== Chlorocebus sabaeus Eukaryotic translation initiation factor 4 gamma 2 (EIF4G2) [A0A0D9QX32] ==

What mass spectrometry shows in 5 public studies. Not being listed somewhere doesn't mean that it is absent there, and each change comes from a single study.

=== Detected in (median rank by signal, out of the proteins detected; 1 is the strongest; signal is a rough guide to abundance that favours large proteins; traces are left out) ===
  COS-7 cells  rank 450 of 7900 (1 study)
  Vero E6 cells  rank 440 of 5100 (2 studies, 430 to 440)
  Vero E6 cells (Chlorocebus sabaeus with Severe acute respiratory syndrome coronavirus 2)  rank 730 of 4300 (4 studies, 420 to 1100)